**TG 18:3_36:4**

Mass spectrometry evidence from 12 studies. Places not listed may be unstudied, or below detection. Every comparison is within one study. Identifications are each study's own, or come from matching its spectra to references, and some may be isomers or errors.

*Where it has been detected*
  blood plasma (Homo sapiens) | 4 studies
  liver (Mus musculus) | 2 studies
  blood serum (Homo sapiens) | 1 study
  umbilical cord blood plasma (Homo sapiens) | 1 study
  liver tumor (Mus musculus) | 1 study
  blood plasma (Mus musculus) | 1 study
  liver (Rattus norvegicus) | 1 study

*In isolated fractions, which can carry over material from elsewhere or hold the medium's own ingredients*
  SH-SY5Y cells, endolysosomes (Homo sapiens) | 1 study

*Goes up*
  plasma of mice bearing A375 human melanoma xenografts | long-chain triglyceride ketogenic diet vs control diet | 2-fold (n=11)
  plasma of mice bearing A375 human melanoma xenografts | LCT-MCT ketogenic diet vs control diet | 1.7-fold (n=10)
  plasma of mice bearing WM3000 human melanoma xenografts | long-chain triglyceride ketogenic diet vs control diet | 1.9-fold (n=12)
  plasma of mice bearing WM3000 human melanoma xenografts | LCT-MCT ketogenic diet vs control diet | 1.8-fold (n=12)
  bone marrow-derived macrophages from male C57BL/6J mice | TLR3 ligand (48 h) vs no ligand, both preloaded with acetylated LDL | 5.5-fold (n=4)
  bone marrow-derived macrophages from male C57BL/6J mice | TLR4 ligand (48 h) vs no ligand, both preloaded with acetylated LDL | 30-fold (n=4)
  bone marrow-derived macrophages from male C57BL/6J mice | TLR7 ligand (48 h) vs no ligand, both preloaded with acetylated LDL | 16-fold (n=4)
  bone marrow-derived macrophages from male C57BL/6J mice | TLR9 ligand (48 h) vs no ligand, both preloaded with acetylated LDL | 2-fold (n=4)

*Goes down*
  liver of adult male mice | chronic 10% CCl4 vs olive oil control | 2.9-fold (n=6)